Znf496 Zinc finger protein 496 in Mus musculus

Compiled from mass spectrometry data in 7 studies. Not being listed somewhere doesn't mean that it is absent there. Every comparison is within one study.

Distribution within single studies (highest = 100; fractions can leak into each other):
  late 2-cell embryo 100, MII oocytes 98, 4-cell embryo 93, late 1-cell embryo 80, down to blastocyst 18

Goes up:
  CYLD-deficient vs wild-type, day 4 of reprogramming, in mouse embryonic fibroblasts and early iPSC colonies during reprogramming with Yamanaka factors: quantified only in KO day 4 (n=3)
  48 h of epiblast-like cell induction vs untreated, in mouse embryonic stem cells (E14TG2a) differentiated towards epiblast-like cells: 2.4x (n=4)
  72 h of epiblast-like cell induction vs untreated, in mouse embryonic stem cells (E14TG2a) differentiated towards epiblast-like cells: 2.2x (n=4)
  tirapazamine-resistant subline (kept in 5 µM tirapazamine) vs parental line, in mouse MH22a hepatoma cells: 1.6x (n=3)

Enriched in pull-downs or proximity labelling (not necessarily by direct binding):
  H3K9me3-targeted ProtA-Turbo vs IgG-targeted control, in Suv39h1/2 double knockout cells, in streptavidin pull-downs after antibody-targeted ProtA-Turbo biotinylation in mouse embryonic stem cells: 3.5x (n=3)
  TELS1-V5-GFP induced pull-down vs uninduced control pull-down, in GFP-trap pull-downs from mouse embryonic stem cells carrying inducible TELS1-V5-GFP: quantified only in TELS1 induced (n=2)

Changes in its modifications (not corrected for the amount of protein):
  S182 phosphorylation (Q5SXI5): TNF vs untreated, both insulin-stimulated, in mouse 3T3-L1 adipocytes differentiated in culture: 1.9x higher (n=4)